**Extruded human erythrocyte membrane vesicles from frozen versus fresh blood**

Membrane vesicles were made by sonicating red cell ghosts and extruding them through 800 nm and then 200 nm filters. The red cells came from one donation, processed either fresh or after 21 days at -80 °C without cryoprotectant. Such vesicles are studied as drug nanocarriers, and freezing the blood would allow production in batches.

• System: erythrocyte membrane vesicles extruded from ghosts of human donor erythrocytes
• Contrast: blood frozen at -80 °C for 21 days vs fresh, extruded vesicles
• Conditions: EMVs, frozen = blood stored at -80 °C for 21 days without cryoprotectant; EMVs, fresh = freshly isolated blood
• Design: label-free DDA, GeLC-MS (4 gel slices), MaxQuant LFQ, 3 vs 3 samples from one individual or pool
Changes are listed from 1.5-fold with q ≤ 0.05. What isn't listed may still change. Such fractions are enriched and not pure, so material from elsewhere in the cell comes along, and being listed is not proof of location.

Of 283 proteins compared, 56 were higher and 67 lower in “EMVs, frozen” than in “EMVs, fresh”.

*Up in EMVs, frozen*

| symbol | protein name | fold |
| --- | --- | --- |
| APOH | Beta-2-glycoprotein 1 | 8.8-fold |
| ICAM4 | Intercellular adhesion molecule 4 | 7.5-fold |
| IGKV3-11/IGKV3D-11 | Immunoglobulin kappa variable 3-11 | 6.8-fold |
| IGHM | Immunoglobulin heavy constant mu | 6.8-fold |
| C1QB | Complement C1q subcomponent subunit B | 6.3-fold |
| STX7 | Syntaxin-7 | 5.9-fold |
| IGKV3-15/IGKV3D-15/IGKV3D-7 | Immunoglobulin kappa variable 3-15 | 5.7-fold |
| PRKCSH | Glucosidase 2 subunit beta | 4.8-fold |
| IGHA1 | Immunoglobulin heavy constant alpha 1 | 4.6-fold |
| IGHV3-53/IGHV3-66/IGHV3-30-3/… | Immunoglobulin heavy variable 3-53 | 4.4-fold |
| RAP2B | Ras-related protein Rap-2b | 4.3-fold |
| IGKV3-20/IGKV3D-20 | Immunoglobulin kappa variable 3-20 | 4.3-fold |
| SLC4A2 | Anion exchange protein 2 | 4.2-fold |
| GNB1 | Guanine nucleotide-binding protein G(I)/G(S)/G(T) subunit beta-1 | 4.2-fold |
| ACTB | Actin, cytoplasmic 1 | 4.1-fold |
| TMED10 | Transmembrane emp24 domain-containing protein 10 | 4.1-fold |
| GANAB | Neutral alpha-glucosidase AB | 4-fold |
| GNB2 | Guanine nucleotide-binding protein G(I)/G(S)/G(T) subunit beta-2 | 3.9-fold |
| ATP2B4 | Plasma membrane calcium-transporting ATPase 4 | 3.8-fold |
| RAP1A | Ras-related protein Rap-1A | 3.6-fold |
| DMTN | Dematin | 3.6-fold |
| SEMA7A | Semaphorin-7A | 3.5-fold |
| GNAI3 | Guanine nucleotide-binding protein G(i) subunit alpha-3 | 3.5-fold |
| ADD2 | Beta-adducin | 3.2-fold |
| STXBP3 | Syntaxin-binding protein 3 | 3.2-fold |
| CAPN5 | Calpain-5 | 3.1-fold |
| ADSL | Adenylosuccinate lyase | 2.9-fold |
| PRKAR1A | cAMP-dependent protein kinase type I-alpha regulatory subunit | 2.9-fold |
| ADD1 | Alpha-adducin | 2.7-fold |
| SLC40A1 | Ferroportin | 2.7-fold |
| VAPB | Vesicle-associated membrane protein-associated protein B/C | 2.7-fold |
| CD58 | Lymphocyte function-associated antigen 3 | 2.6-fold |
| CD59 | CD59 glycoprotein | 2.5-fold |
| ANK1 | Ankyrin-1 | 2.5-fold |
| GLIPR2 | Golgi-associated plant pathogenesis-related protein 1 | 2.4-fold |
| C1QC | Complement C1q subcomponent subunit C | 2.3-fold |
| ACTA1/ACTC1/ACTG2/… | Actin, alpha skeletal muscle | 2.2-fold |
| AQP1 | Aquaporin-1 | 2.2-fold |
| KEL | Kell blood group glycoprotein | 2-fold |
| ERMAP | Erythroid membrane-associated protein | 2-fold |
| GAPDH | Glyceraldehyde-3-phosphate dehydrogenase | 1.9-fold |
| EPB41 | Protein 4.1 | 1.9-fold |
| FLOT2 | Flotillin-2 | 1.9-fold |
| BSG | Basigin | 1.8-fold |
| PGRMC2 | Membrane-associated progesterone receptor component 2 | 1.8-fold |
| CYB5R3 | NADH-cytochrome b5 reductase 3 | 1.8-fold |

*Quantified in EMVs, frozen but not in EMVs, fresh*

| gene | name | replicates detected |
| --- | --- | --- |
| A1BG | Alpha-1B-glycoprotein | 3/3 |
| PI4K2A | Phosphatidylinositol 4-kinase type 2-alpha | 3/3 |
| CIB1 | Calcium and integrin-binding protein 1 | 3/3 |
| CANX | Calnexin | 3/3 |
| IGHV4-30-2/IGHV4-4/IGHV4-31 | Immunoglobulin heavy variable 4-30-2 | 3/3 |
| ATP1A1/ATP1A3/ATP1A2 | Sodium/potassium-transporting ATPase subunit alpha-1 | 3/3 |
| CST3 | Cystatin-C | 3/3 |
| C4BPA | C4b-binding protein alpha chain | 3/3 |
| APRT | Adenine phosphoribosyltransferase | 3/3 |
| BPIFB1 | BPI fold-containing family B member 1 | 3/3 |

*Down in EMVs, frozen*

| gene name | name | fold |
| --- | --- | --- |
| APEH | Acylamino-acid-releasing enzyme | 170-fold |
| HSP90AA1 | Heat shock protein HSP 90-alpha | 160-fold |
| ALDH1A1 | Aldehyde dehydrogenase 1A1 | 150-fold |
| ST13/ST13P5/ST13P4 | Hsc70-interacting protein | 130-fold |
| PSME1 | Proteasome activator complex subunit 1 | 120-fold |
| PRDX1 | Peroxiredoxin-1 | 120-fold |
| PSMA1 | Proteasome subunit alpha type-1 | 98-fold |
| LDHB | L-lactate dehydrogenase B chain | 82-fold |
| PNP | Purine nucleoside phosphorylase | 75-fold |
| PSMB1 | Proteasome subunit beta type-1 | 71-fold |
| PSMA4 | Proteasome subunit alpha type-4 | 71-fold |
| ALAD | Delta-aminolevulinic acid dehydratase | 52-fold |
| BPGM | Bisphosphoglycerate mutase | 44-fold |
| NME1 | Nucleoside diphosphate kinase A | 44-fold |
| CAT | Catalase | 40-fold |
| PIP4K2A | Phosphatidylinositol 5-phosphate 4-kinase type-2 alpha | 39-fold |
| PSMA3 | Proteasome subunit alpha type-3 | 37-fold |
| H2BC13/H2BC14/H2BC15/… | Histone H2B type 1-L | 32-fold |
| PSMA6 | Proteasome subunit alpha type-6 | 31-fold |
| PSMA7 | Proteasome subunit alpha type-7 | 30-fold |
| PSMA5 | Proteasome subunit alpha type-5 | 29-fold |
| VCP | Transitional endoplasmic reticulum ATPase | 25-fold |
| H4C1 | Histone H4 | 25-fold |
| PSMB5 | Proteasome subunit beta type-5 | 24-fold |
| PRDX2 | Peroxiredoxin-2 | 21-fold |
| H2AC14/H2AC12/H2AJ/… | Histone H2A type 1-J | 20-fold |
| CLTC | Clathrin heavy chain 1 | 19-fold |
| YWHAE | 14-3-3 protein epsilon | 17-fold |
| PRTN3 | Myeloblastin | 16-fold |
| PRG3 | Proteoglycan 3 | 16-fold |
| MSN | Moesin | 13-fold |
| H3-3A/H3C15/H3-4/… | Histone H3.3 | 12-fold |
| PSMB6 | Proteasome subunit beta type-6 | 12-fold |
| PGK1 | Phosphoglycerate kinase 1 | 12-fold |
| EPX | Eosinophil peroxidase | 10-fold |
| BPI | Bactericidal permeability-increasing protein | 10-fold |
| YWHAZ | 14-3-3 protein zeta/delta | 10-fold |
| HSPA8 | Heat shock cognate 71 kDa protein | 8.2-fold |
| HBG2 | Hemoglobin subunit gamma-2 | 8.2-fold |
| LCN2 | Neutrophil gelatinase-associated lipocalin | 7.7-fold |
| YWHAB | 14-3-3 protein beta/alpha | 7.1-fold |
| HBB | Hemoglobin subunit beta | 6.8-fold |
| AZU1 | Azurocidin | 6.8-fold |
| ACLY | ATP-citrate synthase | 6.8-fold |
| PRDX6 | Peroxiredoxin-6 | 6.5-fold |
| ELANE | Neutrophil elastase | 6.4-fold |
| FGA | Fibrinogen alpha chain | 6.2-fold |
| PRPS1/PRPS2/PRPS1L1 | Ribose-phosphate pyrophosphokinase 1 | 5.4-fold |
| CA1 | Carbonic anhydrase 1 | 5-fold |
| SORD | Sorbitol dehydrogenase | 5-fold |
| LTF | Lactotransferrin | 4.9-fold |
| CTSG | Cathepsin G | 4.5-fold |
| MPO | Myeloperoxidase | 4.4-fold |
| TMT1A | Thiol S-methyltransferase TMT1A | 3.7-fold |
| MYH9 | Myosin-9 | 3.7-fold |
| GYPA | Glycophorin-A | 3.7-fold |
| HBA1 | Hemoglobin subunit alpha | 3.3-fold |
| SH3GLB2 | Endophilin-B2 | 3.3-fold |
| RHAG | Ammonium transporter Rh type A | 3.2-fold |
| YWHAG | 14-3-3 protein gamma | 3.1-fold |
| VIM | Vimentin | 2.9-fold |
| ACTN4/ACTN1 | Alpha-actinin-4 | 2.7-fold |
| HBD | Hemoglobin subunit delta | 2.5-fold |
| BLVRB | Flavin reductase (NADPH) | 2.2-fold |
| PITHD1 | PITH domain-containing protein 1 | 2.2-fold |
| AGO2 | Protein argonaute-2 | 2.2-fold |
| MMP9 | Matrix metalloproteinase-9 | 1.9-fold |

Freezing depletes cytosolic proteins such as proteasome subunits, HSP90, peroxiredoxins, catalase and LDHB. Membrane skeleton proteins (adducins, dematin, ankyrin-1), G-protein subunits, and plasma immunoglobulins and complement are higher. Histones and neutrophil enzymes such as myeloblastin and myeloperoxidase are lower, which may point to less white cell material in vesicles made from frozen blood. The replicates are repeats from a single donation, so the differences may not hold for other donors.